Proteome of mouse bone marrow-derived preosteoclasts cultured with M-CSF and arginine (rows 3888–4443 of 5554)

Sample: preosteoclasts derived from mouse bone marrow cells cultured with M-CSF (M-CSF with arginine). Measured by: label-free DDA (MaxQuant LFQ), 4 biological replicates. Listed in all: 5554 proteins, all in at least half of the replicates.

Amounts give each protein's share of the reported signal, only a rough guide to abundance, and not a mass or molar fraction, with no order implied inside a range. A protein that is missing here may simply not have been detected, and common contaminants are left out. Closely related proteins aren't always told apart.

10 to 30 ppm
* 1600014C10Rik, Protein C19orf12 homolog
* 5031439G07Rik, Uncharacterized protein KIAA0930 homolog
* Abcg1, ATP-binding cassette sub-family G member 1
* Abhd11, sn-1-specific diacylglycerol lipase ABHD11
* Abitram, Protein Abitram
* Acad11, Acyl-CoA dehydrogenase family member 11
* Acot11, Acyl-coenzyme A thioesterase 11
* Actr8, Actin-related protein 8
* Add2, Beta-adducin
* Afg1l, AFG1-like ATPase
* Afg3l1, Mitochondrial inner membrane m-AAA protease component AFG3L1
* Aftph, Aftiphilin
* Agpat1, 1-acyl-sn-glycerol-3-phosphate acyltransferase alpha
* Aida, Axin interactor, dorsalization-associated protein
* Akap10, A-kinase anchor protein 10, mitochondrial
* Alg11, GDP-Man:Man(3)GlcNAc(2)-PP-Dol alpha-1,2-mannosyltransferase
* Alg8, Dolichyl pyrophosphate Glc1Man9GlcNAc2 alpha-1,3-glucosyltransferase
* Alg9, Alpha-1,2-mannosyltransferase ALG9
* Anapc2, Anaphase-promoting complex subunit 2
* Anapc7, Anaphase-promoting complex subunit 7
* Ankhd1, Ankyrin repeat and KH domain containing 1
* Ankrd28, Serine/threonine-protein phosphatase 6 regulatory ankyrin repeat subunit A
* Ap3m2, AP-3 complex subunit mu-2
* Ap5b1, AP-5 complex subunit beta-1
* App, Amyloid-beta precursor protein
* Arfgap1, ADP-ribosylation factor GTPase-activating protein 1
* Arl2, ADP-ribosylation factor-like protein 2
* Arl5a, ADP-ribosylation factor-like protein 5A
* Armc1, Armadillo repeat-containing protein 1
* Armc6, Armadillo repeat-containing protein 6
* Ascc1, Activating signal cointegrator 1 complex subunit 1
* Atg2a, Autophagy-related protein 2 homolog A
* Atp11b, Phospholipid-transporting ATPase IF
* Atp6v0a2, V-type proton ATPase 116 kDa subunit a 2
* Axin2, Axin-2
* Axl, Tyrosine-protein kinase receptor UFO
* Bcas3, BCAS3 microtubule associated cell migration factor
* Bckdk, Branched-chain alpha-ketoacid dehydrogenase kinase
* Bcl10, B-cell lymphoma/leukemia 10
* Bcl7a, B-cell CLL/lymphoma 7 protein family member A
* Bloc1s1, Biogenesis of lysosome-related organelles complex 1 subunit 1
* Bloc1s2, Biogenesis of lysosome-related organelles complex 1 subunit 2
* Bmp2k, BMP-2-inducible protein kinase
* Bms1, BMS1 homolog, ribosome assembly protein (Yeast)
* Bola1, BolA-like protein 1
* Brap, BRCA1-associated protein
* Brd1, Bromodomain-containing protein 1
* Brd3, Bromodomain-containing protein 3
* Bysl, Bystin
* C2cd5, C2 domain-containing protein 5
* C9orf72, Guanine nucleotide exchange factor C9orf72 homolog
* Calhm2, Calcium homeostasis modulator protein 2
* Camkk2, Calcium/calmodulin-dependent protein kinase kinase 2
* Cant1, Soluble calcium-activated nucleotidase 1
* Ccdc51, Mitochondrial potassium channel
* Ccs, Copper chaperone for superoxide dismutase
* Cd300a, CMRF35-like molecule 8
* Cd300ld3, CMRF35-like molecule 3
* Cdk19, Cyclin-dependent kinase 19
* Cdkn2c, Cyclin-dependent kinase 4 inhibitor C
* Cep170, Centrosomal protein of 170 kDa
* Cfl2, Cofilin-2
* Chchd1, Small ribosomal subunit protein mS37
* Chchd4, Mitochondrial intermembrane space import and assembly protein 40
* Chmp5, Charged multivesicular body protein 5
* Chuk, Inhibitor of nuclear factor kappa-B kinase subunit alpha
* Ciao2b, Cytosolic iron-sulfur assembly component 2B
* Ciapin1, Anamorsin
* Clcn7, H(+)/Cl(-) exchange transporter 7
* Clec2d, C-type lectin domain family 2 member D
* Clec6a, C-type lectin domain family 6 member A
* Clip2, CAP-Gly domain-containing linker protein 2
* Clptm1l, Lipid scramblase CLPTM1L
* Cmklr1, Chemerin-like receptor 1
* Cnot11, CCR4-NOT transcription complex subunit 11
* Cnrip1, CB1 cannabinoid receptor-interacting protein 1
* Coa7, Cytochrome c oxidase assembly factor 7
* Cog8, Conserved oligomeric Golgi complex subunit 8
* Col6a3, Collagen, type VI, alpha 3
* Commd7, COMM domain-containing protein 7
* Coq5, 2-methoxy-6-polyprenyl-1,4-benzoquinol methylase, mitochondrial
* Cox15, Heme A synthase COX15
* Cryzl2, Quinone oxidoreductase-like protein 2
* Ctdsp1, Carboxy-terminal domain RNA polymerase II polypeptide A small phosphatase 1
* Ctnna1, Catenin alpha-1
* Ctsl, Procathepsin L
* Ctso, Cathepsin O
* Ctu2, Cytoplasmic tRNA 2-thiolation protein 2
* Cutc, Copper homeostasis protein cutC homolog
* Cwc15, Spliceosome-associated protein CWC15 homolog
* Cyld, Ubiquitin carboxyl-terminal hydrolase CYLD
* Daam1, Disheveled-associated activator of morphogenesis 1
* Daxx, Death domain-associated protein 6
* Ddrgk1, DDRGK domain-containing protein 1
* Dennd5a, DENN domain-containing protein 5A
* Dhrs3, Short-chain dehydrogenase/reductase 3
* Dhx16, Pre-mRNA-splicing factor ATP-dependent RNA helicase DHX16
* Dhx57, Putative ATP-dependent RNA helicase DHX57
* Dhx8, ATP-dependent RNA helicase DHX8
* Dimt1, Dimethyladenosine transferase
* Dlgap4, Disks large-associated protein 4
* Dnajb14, DnaJ homolog subfamily B member 14
* Dnajb6, DnaJ homolog subfamily B member 6
* Dnajc19, Mitochondrial import inner membrane translocase subunit TIM14
* Dohh, Deoxyhypusine hydroxylase
* Dram2, DNA damage-regulated autophagy modulator protein 2
* Dtnbp1, Dysbindin
* Dut, Deoxyuridine 5'-triphosphate nucleotidohydrolase
* Dynll2, Dynein light chain 2, cytoplasmic
* Echdc1, Ethylmalonyl-CoA decarboxylase
* Ecsit, Evolutionarily conserved signaling intermediate in Toll pathway, mitochondrial
* Eepd1, Endonuclease/exonuclease/phosphatase family domain-containing protein 1
* Ehmt2, Histone-lysine N-methyltransferase EHMT2
* Eif4e2, Eukaryotic translation initiation factor 4E type 2
* Eif4e3, Eukaryotic translation initiation factor 4E type 3
* Emc6, ER membrane protein complex subunit 6
* Eogt, EGF domain-specific O-linked N-acetylglucosamine transferase
* Epdr1, Mammalian ependymin-related protein 1
* Eri1, 3'-5' exoribonuclease 1
* Exoc6b, Exocyst complex component 6B
* Exosc1, Exosome complex component CSL4
* Fads1, Acyl-CoA (8-3)-desaturase
* Fam98a, Protein FAM98A
* Fbxl20, F-box/LRR-repeat protein 20
* Fbxo3, F-box only protein 3
* Ferry3, FERRY endosomal RAB5 effector complex subunit 3
* Fggy, FGGY carbohydrate kinase domain-containing protein
* Flcn, Folliculin
* Fli1, Friend leukemia integration 1 transcription factor
* Fndc3b, Fibronectin type III domain-containing protein 3B
* Fntb, Protein farnesyltransferase subunit beta
* Fubp3, Far upstream element (FUSE) binding protein 3
* Fut8, Alpha-(1,6)-fucosyltransferase
* Fyco1, FYVE and coiled-coil domain-containing protein 1
* Gadd45gip1, Large ribosomal subunit protein mL64
* Gbp5, Guanylate-binding protein 5
* Gca, Grancalcin
* Gins3, DNA replication complex GINS protein PSF3
* Gins4, DNA replication complex GINS protein SLD5
* Glipr2, Golgi-associated plant pathogenesis-related protein 1
* Gmpr, GMP reductase 1
* Gnl3, Guanine nucleotide-binding protein-like 3
* Golim4, Golgi integral membrane protein 4
* Golph3l, Golgi phosphoprotein 3-like
* Gosr1, Golgi SNAP receptor complex member 1
* Gp1ba, Platelet glycoprotein Ib alpha chain
* Gpcpd1, Glycerophosphocholine phosphodiesterase GPCPD1
* Gpkow, G-patch domain and KOW motifs-containing protein
* Gpr107, Protein GPR107
* Gpr108, Protein GPR108
* Gramd1b, Protein Aster-B
* Grwd1, Glutamate-rich WD repeat-containing protein 1
* Gstk1, Glutathione S-transferase kappa 1
* Gstm5, Glutathione S-transferase Mu 5
* Gstt2, Glutathione S-transferase theta-2
* Gtf2a2, Transcription initiation factor IIA subunit 2
* Gtf2e1, General transcription factor IIE subunit 1
* Gtf3c2, General transcription factor 3C polypeptide 2
* Guk1, Guanylate kinase
* Gxylt1, Glucoside xylosyltransferase 1
* H2-T23, H-2 class I histocompatibility antigen, D-37 alpha chain
* Haus1, HAUS augmin-like complex subunit 1
* Hccs, Holocytochrome c-type synthase
* Heatr6, HEAT repeat-containing protein 6
* Herc2, E3 ubiquitin-protein ligase HERC2
* Hikeshi, Protein Hikeshi
* Homer3, Homer protein homolog 3
* Hsbp1, Heat shock factor-binding protein 1
* Hsd17b7, 3-keto-steroid reductase/17-beta-hydroxysteroid dehydrogenase 7
* Hypk, Huntingtin-interacting protein K
* Iba57, Iron-sulfur cluster assembly factor IBA57, mitochondrial
* Inpp5f, Phosphatidylinositide phosphatase SAC2
* Ints10, Integrator complex subunit 10
* Irgq, Immunity-related GTPase family Q protein
* Itgb1bp1, Integrin beta-1-binding protein 1
* Jmjd1c, Probable JmjC domain-containing histone demethylation protein 2C
* Jpt1, Jupiter microtubule associated homolog 1
* Kat7, Histone acetyltransferase KAT7
* Kdsr, 3-ketodihydrosphingosine reductase
* Kiaa0513, Uncharacterized protein KIAA0513
* Kidins220, Kinase D-interacting substrate of 220 kDa
* Kif1c, Kinesin-like protein KIF1C
* Klc4, Kinesin light chain 4
* Klhdc4, Kelch domain-containing protein 4
* Krit1, Krev interaction trapped protein 1
* Larp4b, La-related protein 4B
* Ldlrap1, Low density lipoprotein receptor adapter protein 1
* Lemd2, LEM domain-containing protein 2
* Leng8, Leukocyte receptor cluster member 8 homolog
* Leo1, RNA polymerase-associated protein LEO1
* Lin7c, Protein lin-7 homolog C
* Llgl1, Lethal(2) giant larvae protein homolog 1
* Lmf1, Lipase maturation factor 1
* Lpgat1, Acyl-CoA:lysophosphatidylglycerol acyltransferase 1
* Lpp, Lipoma-preferred partner homolog
* Lrrc8c, Volume-regulated anion channel subunit LRRC8C
* Luc7l, Putative RNA-binding protein Luc7-like 1
* Ly6e, Lymphocyte antigen 6E
* Lyar, Cell growth-regulating nucleolar protein
* Lyst, Lysosomal-trafficking regulator
* Macrod1, ADP-ribose glycohydrolase MACROD1
* Maip1, m-AAA protease-interacting protein 1, mitochondrial
* Mak16, Protein MAK16 homolog
* Map2k6, Dual specificity mitogen-activated protein kinase kinase 6
* Map4k1, Mitogen-activated protein kinase kinase kinase kinase 1
* Marchf5, E3 ubiquitin-protein ligase MARCHF5
* Marf1, Meiosis regulator and mRNA stability factor 1
* Max, Protein max
* Maz, Myc-associated zinc finger protein
* Mctp2, Multiple C2 and transmembrane domain-containing protein 2
* Mdc1, Mediator of DNA damage checkpoint protein 1
* Med1, Mediator of RNA polymerase II transcription subunit 1
* Med15, Mediator of RNA polymerase II transcription subunit 15
* Med17, Mediator of RNA polymerase II transcription subunit 17
* Med6, Mediator of RNA polymerase II transcription subunit 6
* Mepce, 7SK snRNA methylphosphate capping enzyme
* Mettl16, RNA N(6)-adenosine-methyltransferase METTL16
* Mettl2, tRNA N(3)-cytidine methyltransferase METTL2
* Mgam, Sucrase-isomaltase, intestinal
* Micos13, MICOS complex subunit MIC13
* Mkln1, Muskelin
* Mocs1, Molybdenum cofactor biosynthesis protein 1
* Mocs3, Adenylyltransferase and sulfurtransferase MOCS3
* Mrpl21, Large ribosomal subunit protein bL21m
* Mrpl43, Large ribosomal subunit protein mL43
* Mrpl48, Large ribosomal subunit protein mL48
* Mrpl50, Large ribosomal subunit protein mL50
* Mrpl58, Large ribosomal subunit protein mL62
* Mrps12, Small ribosomal subunit protein uS12m
* Mrps16, Small ribosomal subunit protein bS16m
* Mrps23, Small ribosomal subunit protein mS23
* Mrps24, Small ribosomal subunit protein uS3m
* Mrps26, Small ribosomal subunit protein mS26
* Mrrf, Ribosome-recycling factor, mitochondrial
* Ms4a1, B-lymphocyte antigen CD20
* Msmo1, Methylsterol monooxygenase 1
* Mtmr10, Myotubularin-related protein 10
* Mtmr14, Phosphatidylinositol-3,5-bisphosphate 3-phosphatase MTMR14
* Mtpap, Poly(A) RNA polymerase, mitochondrial
* Mvk, Mevalonate kinase
* Mycbp, c-Myc-binding protein
* Nab2, NGFI-A-binding protein 2
* Nadk2, NAD kinase 2, mitochondrial
* Ndrg1, Protein NDRG1
* Nenf, Neudesin
* Nfatc1, Nuclear factor of activated T-cells, cytoplasmic 1
* Ngly1, Peptide-N(4)-(N-acetyl-beta-glucosaminyl)asparagine amidase
* Nmd3, 60S ribosomal export protein NMD3
* Noc3l, Nucleolar complex protein 3 homolog
* Nop14, Nucleolar protein 14
* Ntpcr, Cancer-related nucleoside-triphosphatase homolog
* Nudt14, Uridine diphosphate glucose pyrophosphatase NUDT14
* Oas2, 2'-5'-oligoadenylate synthase 2
* Ormdl2, ORM1-like protein 2
* Osbpl3, Oxysterol-binding protein-related protein 3
* Ovca2, Esterase OVCA2
* Pacs2, Phosphofurin acidic cluster sorting protein 2
* Pak1, Serine/threonine-protein kinase PAK 1
* Pald1, Paladin
* Pan2, PAN2-PAN3 deadenylation complex catalytic subunit Pan2
* Pank4, 4'-phosphopantetheine phosphatase
* Parl, Presenilin-associated rhomboid-like protein, mitochondrial
* Pcnp, PEST proteolytic signal-containing nuclear protein
* Pde6d, Retinal rod rhodopsin-sensitive cGMP 3',5'-cyclic phosphodiesterase subunit delta
* Pdlim1, PDZ and LIM domain protein 1
* Pelo, Protein pelota homolog
* Pex14, Peroxisomal membrane protein PEX14
* Pex5, Peroxisomal targeting signal 1 receptor
* Pgpep1, Pyroglutamyl-peptidase 1
* Phf11, PHD finger protein 11
* Phf6, PHD finger protein 6
* Phka2, Phosphorylase b kinase regulatory subunit alpha, liver isoform
* Pias4, E3 SUMO-protein ligase PIAS4
* Pign, GPI ethanolamine phosphate transferase 1
* Pigu, GPI-anchor transamidase component PIGU
* Pik3ca, Phosphatidylinositol 4,5-bisphosphate 3-kinase catalytic subunit alpha isoform
* Pik3cb, Phosphatidylinositol 4,5-bisphosphate 3-kinase catalytic subunit beta isoform
* Pik3r6, Phosphoinositide 3-kinase regulatory subunit 6
* Pitpnm1, Membrane-associated phosphatidylinositol transfer protein 1
* Plekhm2, Pleckstrin homology domain-containing family M member 2
* Pnpla2, Patatin-like phospholipase domain-containing protein 2
* Poglut2, Protein O-glucosyltransferase 2
* Poldip3, Polymerase delta-interacting protein 3
* Polr1a, DNA-directed RNA polymerase I subunit RPA1
* Pou2f1, POU domain, class 2, transcription factor 1
* Ppcs, Phosphopantothenate--cysteine ligase
* Ppp1r2, Protein phosphatase inhibitor 2
* Ppp1r8, Nuclear inhibitor of protein phosphatase 1
* Prkdc, DNA-dependent protein kinase catalytic subunit
* Prkra, Interferon-inducible double-stranded RNA-dependent protein kinase activator A
* Prpf39, Pre-mRNA-processing factor 39
* Psmf1, Proteasome inhibitor PI31 subunit
* Pter, N-acetyltaurine hydrolase
* Ptpn2, Tyrosine-protein phosphatase non-receptor type 2
* Ptpn9, Tyrosine-protein phosphatase non-receptor type 9
* Q8C5K5, Uncharacterized protein CXorf38 homolog
* Qtrt1, Queuine tRNA-ribosyltransferase catalytic subunit 1
* Rab44, Ras-related protein Rab-44
* Rabggtb, Geranylgeranyl transferase type-2 subunit beta
* Ralgapa1, Ral GTPase-activating protein subunit alpha-1
* Ramac, RNA guanine-N7 methyltransferase activating subunit
* Rap2a, Ras-related protein Rap-2a
* Rasal3, RAS protein activator like-3
* Rb1cc1, RB1-inducible coiled-coil protein 1
* Rbks, Ribokinase
* Rbm10, RNA-binding protein 10
* Rbm26, RNA-binding protein 26
* Rbm42, RNA-binding protein 42
* Rbm5, RNA-binding protein 5
* Rbm6, RNA binding motif protein 6
* Rbsn, Rabenosyn-5
* Rbx1, E3 ubiquitin-protein ligase RBX1
* Rdh13, Retinol dehydrogenase 13
* Rdh14, Retinol dehydrogenase 14
* Relch, RAB11-binding protein RELCH
* Rfc1, Replication factor C subunit 1
* Rfk, Riboflavin kinase
* Rgl2, Ral guanine nucleotide dissociation stimulator-like 2
* Rhag, Ammonium transporter Rh type A
* Rhob, Rho-related GTP-binding protein RhoB
* Rint1, RAD50-interacting protein 1
* Riox1, Ribosomal oxygenase 1
* Rpp40, Ribonuclease P protein subunit p40
* Rps6ka5, Ribosomal protein S6 kinase alpha-5
* Rps6kc1, Ribosomal protein S6 kinase delta-1
* Rrp1, Ribosomal RNA processing protein 1 homolog A
* Rrp7a, Ribosomal RNA-processing protein 7 homolog A
* Rrs1, Ribosome biogenesis regulatory protein homolog
* Rsad2, S-adenosylmethionine-dependent nucleotide dehydratase RSAD2
* Rsf1, Remodeling and spacing factor 1
* Rtf1, RNA polymerase-associated protein RTF1 homolog
* Rtn4ip1, NAD(P)H oxidoreductase RTN4IP1, mitochondrial
* Rwdd4, RWD domain-containing protein 4
* Saal1, Protein SAAL1
* Sap130, Histone deacetylase complex subunit SAP130
* Sbf2, Myotubularin-related protein 13
* Scarb1, Scavenger receptor class B member 1
* Sco1, Protein SCO1 homolog, mitochondrial
* Scrn3, Secernin-3
* Scyl3, Protein-associating with the carboxyl-terminal domain of ezrin
* Selenoo, Protein adenylyltransferase SelO, mitochondrial
* Selenot, Thioredoxin reductase-like selenoprotein T
* Sephs2, Selenide, water dikinase 2
* Septin5, Septin-5
* Sestd1, SEC14 domain and spectrin repeat-containing protein 1
* Sfxn2, Sideroflexin-2
* Slc16a10, Monocarboxylate transporter 10
* Slc28a2, Sodium/nucleoside cotransporter 2
* Slc30a7, Zinc transporter 7
* Slc38a7, Sodium-coupled neutral amino acid transporter 7
* Slc39a7, Zinc transporter SLC39A7
* Slc9a7, Sodium/hydrogen exchanger 7
* Smarcd1, SWI/SNF-related matrix-associated actin-dependent regulator of chromatin subfamily D member 1
* Smg8, Nonsense-mediated mRNA decay factor SMG8
* Smpd2, Sphingomyelin phosphodiesterase 2
* Snx15, Sorting nexin-15
* Snx29, Sorting nexin-29
* Sowahc, Ankyrin repeat domain-containing protein SOWAHC
* Spag7, Sperm-associated antigen 7
* Spast, Spastin
* Sqstm1, Sequestosome-1
* Srd5a3, Polyprenal reductase
* Srp19, Signal recognition particle 19 kDa protein
* Stat5a, Signal transducer and activator of transcription 5A
* Stau1, Double-stranded RNA-binding protein Staufen homolog 1
* Strn4, Striatin-4
* Stx11, Syntaxin-11
* Stx16, Syntaxin-16
* Stx17, Syntaxin-17
* Stx6, Syntaxin-6
* Sun1, SUN domain-containing protein 1
* Surf1, Surfeit locus protein 1
* Surf6, Surfeit locus protein 6
* Syvn1, E3 ubiquitin-protein ligase synoviolin
* Taco1, Translational activator of cytochrome c oxidase 1
* Taf5, Transcription initiation factor TFIID subunit 5
* Taf6, Transcription initiation factor TFIID subunit 6
* Tapbpl, Tapasin-related protein
* Tax1bp3, Tax1-binding protein 3
* Tbc1d1, TBC1 domain family member 1
* Tbcc, Tubulin-specific chaperone C
* Terf2ip, Telomeric repeat-binding factor 2-interacting protein 1
* Tgfbrap1, Transforming growth factor-beta receptor-associated protein 1
* Timm17b, Mitochondrial import inner membrane translocase subunit Tim17-B
* Tle3, Transducin-like enhancer protein 3
* Tm6sf1, Transmembrane 6 superfamily member 1
* Tm9sf1, Transmembrane 9 superfamily member 1
* Tmem104, Transmembrane protein 104
* Tmem160, Transmembrane protein 160
* Tmem165, Putative divalent cation/proton antiporter TMEM165
* Tmem168, Transmembrane protein 168
* Tmem9b, Transmembrane protein 9B
* Tmppe, Transmembrane protein with metallophosphoesterase domain
* Tnip3, TNFAIP3-interacting protein 3
* Toe1, Target of EGR1 protein 1
* Tom1l2, TOM1-like protein 2
* Tpst2, Protein-tyrosine sulfotransferase 2
* Trappc14, Trafficking protein particle complex subunit 14
* Trem4, Triggering receptor expressed in myeloid cells 4b splice variant
* Trim16, Tripartite motif-containing protein 16
* Trim3, Tripartite motif-containing protein 3
* Trio, Triple functional domain protein
* Triobp, TRIO and F-actin-binding protein
* Trmt1, tRNA (guanine(26)-N(2))-dimethyltransferase
* Trmt61a, tRNA (adenine(58)-N(1))-methyltransferase catalytic subunit TRMT61A
* Trp53rka, non-specific serine/threonine protein kinase
* Tsc2, Tuberin
* Tsen34, tRNA-splicing endonuclease subunit Sen34
* Tubgcp3, Gamma-tubulin complex component 3
* Ubap2l, Ubiquitin-associated protein 2-like
* Ubash3b, Ubiquitin-associated and SH3 domain-containing protein B
* Ube2f, NEDD8-conjugating enzyme UBE2F
* Ubp1, Upstream-binding protein 1
* Uck1, Uridine-cytidine kinase 1
* Uhrf2, E3 ubiquitin-protein ligase UHRF2
* Unc119b, Protein unc-119 homolog B
* Urm1, Ubiquitin-related modifier 1
* Vkorc1l1, Vitamin K epoxide reductase complex subunit 1-like protein 1
* Vps37c, Vacuolar protein sorting-associated protein 37C
* Wdr3, WD repeat-containing protein 3
* Wdr33, pre-mRNA 3' end processing protein WDR33
* Wdr45, WD repeat domain phosphoinositide-interacting protein 4
* Wdr45b, WD repeat domain phosphoinositide-interacting protein 3
* Wdr55, WD repeat-containing protein 55
* Wdr75, WD repeat-containing protein 75
* Wtap, Pre-mRNA-splicing regulator WTAP
* Yars2, Tyrosine--tRNA ligase, mitochondrial
* Yipf3, Protein YIPF3
* Ylpm1, YLP motif-containing protein 1
* Ythdf1, YTH domain-containing family protein 1
* Zc3h13, Zinc finger CCCH domain-containing protein 13
* Zc3h18, Zinc finger CCCH domain-containing protein 18
* Zc3h4, Zinc finger CCCH domain-containing protein 4
* Zmiz1, Zinc finger MIZ domain-containing protein 1
* Znf512, Zinc finger protein 512
* Znf830, Zinc finger protein 830
* Zwint, Outer kinetochore KNL1 complex subunit ZWINT

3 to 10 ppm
* Agap3, Arf-GAP with GTPase, ANK repeat and PH domain-containing protein 3
* Alkbh5, RNA demethylase ALKBH5
* Ankmy2, Ankyrin repeat and MYND domain-containing protein 2
* Arb2a, Cotranscriptional regulator ARB2A
* Arid2, AT-rich interactive domain-containing protein 2
* Arid3a, AT-rich interactive domain-containing protein 3A
* Bacc1, BPTF-associated chromatin complex component 1
* Blnk, B-cell linker protein
* Borcs6, BLOC-1-related complex subunit 6
* Bptf, Bromodomain PHD finger transcription factor
* Ccdc127, Coiled-coil domain-containing protein 127
* Cerk, Ceramide kinase
* Chchd2, Coiled-coil-helix-coiled-coil-helix domain-containing protein 2
* Chd8, Chromodomain-helicase-DNA-binding protein 8
* Chmp7, Charged multivesicular body protein 7
* Clec4a3, C-type lectin domain family 4, member a3
* Clk3, Dual specificity protein kinase CLK3
* Cnot7, CCR4-NOT transcription complex subunit 7
* Coq3, Ubiquinone biosynthesis O-methyltransferase, mitochondrial
* Csf2ra, Granulocyte-macrophage colony-stimulating factor receptor subunit alpha
* Ddah2, Putative hydrolase DDAH2
* Ddx24, ATP-dependent RNA helicase DDX24
* Dhx35, Probable ATP-dependent RNA helicase DHX35
* Dph2, 2-(3-amino-3-carboxypropyl)histidine synthase subunit 2
* Dym, Dymeclin
* Eef1akmt1, EEF1A lysine methyltransferase 1
* Elmod2, ELMO domain-containing protein 2
* Ercc3, General transcription and DNA repair factor IIH helicase/translocase subunit XPB
* Eri3, ERI1 exoribonuclease 3
* Exog, Nuclease EXOG, mitochondrial
* Extl2, Exostosin-like 2
* Fam210a, Protein FAM210A
* Fam241a, Uncharacterized protein FAM241A
* Fastkd2, FAST kinase domain-containing protein 2, mitochondrial
* Fbxo30, F-box only protein 30
* Fbxo7, F-box only protein 7
* Fcrla, Fc receptor-like A
* Frmd4b, FERM domain-containing protein 4B
* Ganc, Neutral alpha-glucosidase C
* Gatad2a, Transcriptional repressor p66 alpha
* Gbp6
* Ggct, Gamma-glutamylcyclotransferase
* Ggps1, Geranylgeranyl pyrophosphate synthase
* H2-Eb1, H-2 class II histocompatibility antigen, E-B beta chain
* Hip1r, Huntingtin-interacting protein 1-related protein
* Hmg20a, High mobility group protein 20A
* Icam2, Intercellular adhesion molecule 2
* Ifit1bl1, Interferon induced protein with tetratricpeptide repeats 1B like 1
* Ift22, Intraflagellar transport protein 22 homolog
* Ints14, Integrator complex subunit 14
* Lbp, Lipopolysaccharide-binding protein
* Lrrk1, Leucine-rich repeat serine/threonine-protein kinase 1
* Mafg, Transcription factor MafG
* Map3k20, Mitogen-activated protein kinase kinase kinase 20
* Mau2, MAU2 chromatid cohesion factor homolog
* Med24, Mediator of RNA polymerase II transcription subunit 24
* Mfn2, Mitofusin-2
* Mfsd12, Major facilitator superfamily domain-containing protein 12
* Micos10, MICOS complex subunit Mic10
* Mier1, Mesoderm induction early response protein 1
* Mrpl23, Large ribosomal subunit protein uL23m
* Mrpl33, Large ribosomal subunit protein bL33m
* Mrps10, Small ribosomal subunit protein uS10m
* Mrps11, Small ribosomal subunit protein uS11m
* Mrps18b, Small ribosomal subunit protein mS40
* Mrps2, Small ribosomal subunit protein uS2m
* Ndc1, Nucleoporin NDC1
* Nipsnap1, Protein NipSnap homolog 1
* Noc4l, Nucleolar complex protein 4 homolog
* Nup153, Nuclear pore complex protein Nup153
* Nxpe4, NXPE family member 4
* Pex11b, Peroxisomal membrane protein 11B
* Pmvk, Phosphomevalonate kinase
* Pnpla8, Calcium-independent phospholipase A2-gamma
* Polb, DNA polymerase beta
* Polr1c, DNA-directed RNA polymerases I and III subunit RPAC1
* Ppfia1, Ppfia1 protein
* Ptk2, Focal adhesion kinase 1
* Ralbp1, RalA-binding protein 1
* Rbm3, RNA-binding protein 3
* Rbm7, RNA-binding protein 7
* Rin2, Ras and Rab interactor 2
* RO60, RNA-binding protein Ro60
* Rspry1, RING finger and SPRY domain-containing protein 1
* Rufy2, RUN and FYVE domain-containing protein 2
* Sap30, Histone deacetylase complex subunit SAP30
* Sart1, U4/U6.U5 tri-snRNP-associated protein 1
* Sdf4, 45 kDa calcium-binding protein
* Senp3, Sentrin-specific protease 3
* Setd1a, Histone-lysine N-methyltransferase SETD1A
* Sik3, Serine/threonine-protein kinase SIK3
* Slc8a1, Sodium/calcium exchanger 1
* Slfn2, Schlafen family member 2
* Sos1, Son of sevenless homolog 1
* St3gal1, CMP-N-acetylneuraminate-beta-galactosamide-alpha-2,3-sialyltransferase 1
* Suds3, Sin3 histone deacetylase corepressor complex component SDS3
* Sumf2, Inactive C-alpha-formylglycine-generating enzyme 2
* Syf2, Pre-mRNA-splicing factor SYF2
* Taf9/Taf9b, Transcription initiation factor TFIID subunit 9
* Tes, Testin
* Thg1l, Probable tRNA(His) guanylyltransferase
* Timm29, Mitochondrial import inner membrane translocase subunit Tim29
* Tmem192, Transmembrane protein 192
* Top3b, DNA topoisomerase 3-beta-1
* Traf2, TNF receptor-associated factor 2
* Triap1, TP53-regulated inhibitor of apoptosis 1
* Trip4, Activating signal cointegrator 1
* Ttc5, Tetratricopeptide repeat protein 5
* Tubb1, Tubulin beta-1 chain
* Uap1, UDP-N-acetylhexosamine pyrophosphorylase
* Ubl3, Ubiquitin-like protein 3
* Uhrf1, E3 ubiquitin-protein ligase UHRF1
* Use1, Vesicle transport protein USE1
* Utp6, U3 small nucleolar RNA-associated protein 6 homolog
* Vamp4, Vesicle-associated membrane protein 4
* Wwp2, NEDD4-like E3 ubiquitin-protein ligase WWP2
* Xrcc1, DNA repair protein XRCC1
* Ypel5, Protein yippee-like 5
* Zfand6, AN1-type zinc finger protein 6